== RING finger protein 113A-like (Rnf113a1), Rattus norvegicus ==

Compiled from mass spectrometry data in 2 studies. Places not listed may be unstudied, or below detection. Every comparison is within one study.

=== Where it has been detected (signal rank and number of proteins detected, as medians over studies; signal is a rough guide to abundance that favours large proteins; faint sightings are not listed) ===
* heart primordium | no. 3300 of 7200 (1 study)
* primitive heart tube | no. 3700 of 7100 (1 study)

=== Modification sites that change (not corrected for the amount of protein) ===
* S6 phosphorylation (Q5PPN1): DNP vs untreated [differentiated rat L6 myotubes]: 1.5× lower (n=4)
* S6 phosphorylation (Q5PPN1): hyperosmotic stress vs untreated [differentiated rat L6 myotubes]: 2× higher (n=3)